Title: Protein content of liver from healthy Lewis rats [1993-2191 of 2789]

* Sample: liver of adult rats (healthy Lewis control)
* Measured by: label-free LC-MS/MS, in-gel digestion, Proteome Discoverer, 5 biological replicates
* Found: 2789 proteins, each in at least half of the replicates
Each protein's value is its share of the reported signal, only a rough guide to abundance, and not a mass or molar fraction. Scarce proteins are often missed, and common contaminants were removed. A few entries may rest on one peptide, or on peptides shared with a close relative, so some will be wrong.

rank	gene or accession	protein	amount (ppm)
1993	EDM12731.1	similar to hypothetical protein (predicted)	11
1994	Decr1	2,4-dienoyl-CoA reductase [(3E)-enoyl-CoA-producing], mitochondrial	11
1995	Pmpcb	Mitochondrial-processing peptidase subunit beta	10
1996	Uchl1	Ubiquitin carboxyl-terminal hydrolase isozyme L1	10
1997	Tor1aip2	Torsin-1A-interacting protein 2	10
1998	Dync1i2	Cytoplasmic dynein 1 intermediate chain 2	10
1999	Timm8b	Mitochondrial import inner membrane translocase subunit Tim8 B	10
2000	XP_006230407.1	syntaxin-4 isoform X1	10
2001	Tmlhe	Trimethyllysine dioxygenase, mitochondrial	10
2002	Tubb3	Tubulin beta-3 chain	10
2003	NP_001006961.1	Mitochondrial fission process protein 1	10
2004	XP_006247390.1	N-acetylglutamate synthase, mitochondrial isoform X1	10
2005	EDM07616.1	nudix (nucleoside diphosphate linked moiety X)-type motif 19, isoform CRA_a	10
2006	EDM02956.1	rCG62389, isoform CRA_a	10
2007	NP_072139.2	macrophage-expressed gene 1 protein precursor	10
2008	Tomm20	Mitochondrial import receptor subunit TOM20 homolog	10
2009	Ptbp2	Polypyrimidine tract-binding protein 2	10
2010	XP_017458998.1	disco-interacting protein 2 homolog B isoform X2	10
2011	Slc32a1	Vesicular inhibitory amino acid transporter	10
2012	XP_006238570.1	UPF0587 protein C1orf123 homolog isoform X1	10
2013	Atp2b4	Plasma membrane calcium-transporting ATPase 4	10
2014	EDL92032.1	selenocysteine lyase, isoform CRA_b, partial	10
2015	XP_006235190.1	D-tyrosyl-tRNA(Tyr) deacylase 1 isoform X1	10
2016	Mt1	Metallothionein-1	10
2017	XP_017458801.1	extended synaptotagmin-2 isoform X2	10
2018	Hmgb2	High mobility group protein B2	10
2019	EDL91039.1	rCG56483, isoform CRA_a	10
2020	XP_008770483.1	liver carboxylesterase 4 isoform X2	10
2021	ACP50380.1	NADH dehydrogenase subunit 4 (mitochondrion)	10
2022	Bdh2	Dehydrogenase/reductase SDR family member 6	10
2023	Pdxp	Chronophin	10
2024	Syp	Synaptophysin	10
2025	Rbbp9	Serine hydrolase RBBP9	9.9
2026	NP_001135843.1	Polyribonucleotide nucleotidyltransferase 1, mitochondrial	9.9
2027	EDL80261.1	CDP-diacylglycerol synthase (phosphatidate cytidylyltransferase) 2	9.8
2028	XP_006238572.1	protein mago nashi homolog isoform X1	9.8
2029	Snrpb	Small nuclear ribonucleoprotein-associated protein B	9.8
2030	XP_006231532.1	alpha-centractin isoform X1	9.8
2031	XP_006250385.1	cell adhesion molecule 3 isoform X1	9.7
2032	NP_001101212.1	Large neutral amino acids transporter small subunit 3	9.7
2033	XP_006245493.1	selenocysteine lyase isoform X1	9.7
2034	Slc7a5	Large neutral amino acids transporter small subunit 1	9.7
2035	Tppp3	Tubulin polymerization-promoting protein family member 3	9.7
2036	EDL83157.1	UDP glucuronosyltransferase 2 family, polypeptide A3 (predicted)	9.6
2037	EDL84234.1	tropomyosin 1, alpha, isoform CRA_d	9.6
2038	XP_001079424.4	acyl-CoA synthetase family member 3, mitochondrial isoform X1	9.6
2039	EDM15028.1	dynein cytoplasmic 1 intermediate chain 1, isoform CRA_c	9.6
2040	Matr3	Matrin-3	9.6
2041	Custos	Protein CUSTOS	9.5
2042	ifitm3	Interferon-induced transmembrane protein 3	9.5
2043	XP_008758992.2	UPF0600 protein C5orf51 homolog isoform X2	9.5
2044	XP_002724550.1	LOW QUALITY PROTEIN: centromere protein V isoform X2	9.5
2045	AAA41232.1	hemoglobin beta-chain, partial	9.5
2046	XP_006223942.1	methylcytosine dioxygenase TET1	9.5
2047	Ufc1	Ubiquitin-fold modifier-conjugating enzyme 1	9.4
2048	Nrxn1	Neurexin-1	9.4
2049	EDM05736.1	pyruvate dehydrogenase kinase, isoenzyme 2, isoform CRA_c	9.4
2050	Pdk1	[Pyruvate dehydrogenase (acetyl-transferring)] kinase isozyme 1, mitochondrial	9.4
2051	Atp1b3	Sodium/potassium-transporting ATPase subunit beta-3	9.4
2052	EDL84315.1		9.3
2053	Itpr2	Inositol 1,4,5-trisphosphate-gated calcium channel ITPR2	9.3
2054	XP_006246975.1	adapter molecule crk isoform X1	9.3
2055	Eif3g	Eukaryotic translation initiation factor 3 subunit G	9.3
2056	Hspb1	Heat shock protein beta-1	9.3
2057	Tfrc	Transferrin receptor protein 1	9.2
2058	Naxd	ATP-dependent (S)-NAD(P)H-hydrate dehydratase	9.2
2059	Nceh1	Neutral cholesterol ester hydrolase 1	9.1
2060	XP_008766504.1	microtubule-associated protein tau isoform X13	9.1
2061	NP_001120924.1	uncharacterized protein C10orf35 homolog	9.1
2062	XP_006232068.1	H/ACA ribonucleoprotein complex subunit 1 isoform X1	9.1
2063	Aak1	AP2-associated protein kinase 1	9.1
2064	EDL78998.1	rCG26455, isoform CRA_a	9.1
2065	NP_001099436.1	protein CREG1 precursor	9.1
2066	XP_017449497.1	MAP/microtubule affinity-regulating kinase 3 isoform X1	9
2067	NP_001009349.1	5-formyltetrahydrofolate cyclo-ligase	9
2068	Synj2bp	Synaptojanin-2-binding protein	9
2069	XP_003751559.2	dolichol-phosphate mannosyltransferase subunit 3-like	9
2070	Arl1	ADP-ribosylation factor-like protein 1	9
2071	Ppt1	Palmitoyl-protein thioesterase 1	9
2072	NP_001012057.1	Alanine aminotransferase 2	9
2073	XP_008774648.2	60S ribosomal protein L39	8.9
2074	XP_017454133.1	neurofascin isoform X8	8.9
2075	XP_002726521.1	LYR motif-containing protein 5	8.9
2076	EDL90674.1	coatomer protein complex, subunit epsilon (predicted), isoform CRA_b	8.9
2077	Rab3c	Ras-related protein Rab-3C	8.9
2078	Parp1	Poly [ADP-ribose] polymerase 1	8.9
2079	Prxl2b	Prostamide/prostaglandin F synthase	8.9
2080	XP_234029.3	trafficking protein particle complex subunit 12	8.9
2081	NP_001100069.1	Serine protease HTRA2, mitochondrial	8.8
2082	XP_017446628.1	serine/threonine-protein kinase DCLK1 isoform X3	8.8
2083	Eif3d	Eukaryotic translation initiation factor 3 subunit D	8.8
2084	Cyp3a9	Cytochrome P450 3A9	8.8
2085	NP_001102056.1	reticulocalbin-1 precursor	8.8
2086	XP_017445713.1	LOW QUALITY PROTEIN: uncharacterized protein LOC108349632	8.7
2087	NP_001178533.1	E3 SUMO-protein ligase RanBP2	8.7
2088	XP_006243850.1	coiled-coil domain-containing protein 51 isoform X1	8.7
2089	XP_008759748.1	complement factor I isoform X1	8.7
2090	EDL88028.1		8.7
2091	Timm21	Mitochondrial import inner membrane translocase subunit Tim21	8.7
2092	EDL96368.1	rCG32280, isoform CRA_d	8.7
2093	Chchd6	MICOS complex subunit Mic25	8.5
2094	Acyp2	Acylphosphatase-2	8.5
2095	Sdsl	Serine dehydratase-like	8.5
2096	NP_001014209.1	lanC-like protein 2	8.5
2097	Stab2	Stabilin-2	8.5
2098	NP_001007667.1	Mitochondrial chaperone BCS1	8.5
2099	Llgl1	Lethal(2) giant larvae protein homolog 1	8.5
2100	Tomm22	Mitochondrial import receptor subunit TOM22 homolog	8.5
2101	NP_001093978.1	3-oxoacyl-[acyl-carrier-protein] synthase, mitochondrial	8.5
2102	NP_001101501.1	Trans-3-Hydroxy-L-proline dehydratase	8.5
2103	NP_001100555.1	carboxypeptidase N subunit 2 precursor	8.4
2104	Mapre1	Microtubule-associated protein RP/EB family member 1	8.4
2105	Calb2	Calretinin	8.4
2106	XP_008773647.1	cordon-bleu protein-like 1 isoform X1	8.4
2107	Pak1	Serine/threonine-protein kinase PAK 1	8.4
2108	Scamp5	Secretory carrier-associated membrane protein 5	8.4
2109	NP_001014787.1	immunoglobulin superfamily member 8 precursor	8.4
2110	NP_001099377.2	Transformation/transcription domain-associated protein	8.3
2111	Pdcd10	Programmed cell death protein 10	8.3
2112	Agfg1	Arf-GAP domain and FG repeat-containing protein 1	8.3
2113	Dpp4	Dipeptidyl peptidase 4	8.3
2114	XP_017444476.1	transmembrane protein 9B isoform X1	8.3
2115	XP_002728937.1	cytosolic purine 5'-nucleotidase isoform X2	8.2
2116	XP_006233466.1	PDZ and LIM domain protein 5 isoform X1	8.2
2117	XP_006238114.1	ubiquitin-associated protein 2 isoform X2	8.2
2118	XP_003748811.1	splicing factor U2AF 65 kDa subunit isoform X1	8.2
2119	XP_017446914.1	TD and POZ domain-containing protein 3-like	8.2
2120	EDL93440.1	dopamine beta hydroxylase	8.1
2121	Exoc4	Exocyst complex component 4	8.1
2122	XP_017457144.1	rho-related BTB domain-containing protein 1 isoform X1	8.1
2123	Slc26a1	Sulfate anion transporter 1	8.1
2124	Cd14	Monocyte differentiation antigen CD14	8.1
2125	Abhd16a	Phosphatidylserine lipase ABHD16A	8.1
2126	Cpb2	Carboxypeptidase B2	8.1
2127	NP_001099394.1	Coiled-coil-helix-coiled-coil-helix domain-containing protein 2	8.1
2128	Clec4f	C-type lectin domain family 4 member F	8.1
2129	Nat8	N-acetyltransferase 8	8.1
2130	Sdc4	Syndecan-4	8.1
2131	St6gal1	Beta-galactoside alpha-2,6-sialyltransferase 1	8.1
2132	NP_001099581.1	Acyl-coenzyme A thioesterase 13	8.1
2133	Camk2a	Calcium/calmodulin-dependent protein kinase type II subunit alpha	8
2134	BAA76602.1	sterol 12-alpha hydroxylase	8
2135	Atp6v0a1	V-type proton ATPase 116 kDa subunit a 1	8
2136	Lum	Lumican	8
2137	Sugt1	Protein SGT1 homolog	8
2138	XP_006239128.1	syntaxin-12 isoform X1	8
2139	XP_006243636.1	plastin-1 isoform X1	8
2140	XP_006237679.1	ATP-dependent DNA helicase Q1 isoform X1	8
2141	Pclo	Protein piccolo	7.9
2142	Nanp	N-acylneuraminate-9-phosphatase	7.9
2143	XP_006251960.1	angiogenin, ribonuclease A family, member 2 isoform X1	7.9
2144	Septin3	Neuronal-specific septin-3	7.9
2145	Lxn	Latexin	7.9
2146	XP_001053590.1	focadhesin isoform X2	7.8
2147	XP_017449587.1	acylphosphatase-1 isoform X1	7.8
2148	XP_003753444.1	cytochrome P450 2C55-like isoform X2	7.8
2149	EDM04754.1	elaC homolog 2 (E. coli)	7.8
2150	Slc17a7	Vesicular glutamate transporter 1	7.8
2151	Rab4b	Ras-related protein Rab-4B	7.7
2152	Slc8a1	Sodium/calcium exchanger 1	7.7
2153	NP_001102924.1	glucose 1,6-bisphosphate synthase	7.7
2154	Add2	Beta-adducin	7.7
2155	Nxpe4	NXPE family member 4	7.7
2156	XP_008760636.1	copine-1 isoform X3	7.7
2157	APP91305.1	histone deacetylase 6	7.7
2158	XP_017459774.1	small nuclear ribonucleoprotein F-like	7.6
2159	Fdft1	Squalene synthase	7.6
2160	XP_006243252.1	pyruvate kinase PKM isoform X2	7.6
2161	NP_001004073.1	U6 snRNA-associated Sm-like protein LSm2 isoform 1	7.6
2162	NP_001102903.1	stromal cell-derived factor 2-like protein 1 precursor	7.6
2163	Pf4	Platelet factor 4	7.6
2164	NP_001094162.1	transportin-1	7.6
2165	Prkag1	5'-AMP-activated protein kinase subunit gamma-1	7.6
2166	Hexa	Beta-hexosaminidase subunit alpha	7.6
2167	Cyp2a3	Cytochrome P450 2A3	7.5
2168	XP_008763882.1	protein kinase C and casein kinase substrate in neurons 2 protein isoform X1	7.5
2169	AAD15017.1	cytochrome oxidase subunit II (mitochondrion)	7.5
2170	XP_006234767.1	ER membrane protein complex subunit 7 isoform X1	7.5
2171	NP_001029322.1	signal recognition particle receptor subunit alpha	7.5
2172	Phyhip	Phytanoyl-CoA hydroxylase-interacting protein	7.4
2173	AAI69055.1	PIK3AP1 protein	7.4
2174	Eif5b	Eukaryotic translation initiation factor 5B	7.4
2175	XP_006247923.1	tubulin-specific chaperone D isoform X1	7.4
2176	Atp2b2	Plasma membrane calcium-transporting ATPase 2	7.4
2177	NP_113986.1	Solute carrier family 12 member 2	7.4
2178	Emb	Embigin	7.3
2179	Ptgfrn	Prostaglandin F2 receptor negative regulator	7.3
2180	NP_001101827.1	mob kinase activator 1b	7.3
2181	EDL84223.1	similar to vacuolar protein sorting 13C protein (predicted)	7.3
2182	Ptpmt1	Phosphatidylglycerophosphatase and protein-tyrosine phosphatase 1	7.3
2183	Tor1aip1	Torsin-1A-interacting protein 1	7.3
2184	XP_006255985.1	helicase SKI2W isoform X1	7.3
2185	SLC16A2	Monocarboxylate transporter 8	7.3
2186	NP_001099758.1	Switch-associated protein 70	7.2
2187	NP_001014128.1	Riboflavin kinase	7.2
2188	Ilk	Scaffold protein ILK	7.2
2189	XP_017458972.1	kinesin-like protein KIF21A isoform X20	7.2
2190	NP_001101932.2	Monofunctional C1-tetrahydrofolate synthase, mitochondrial	7.2
2191	Sqstm1	Sequestosome-1	7.2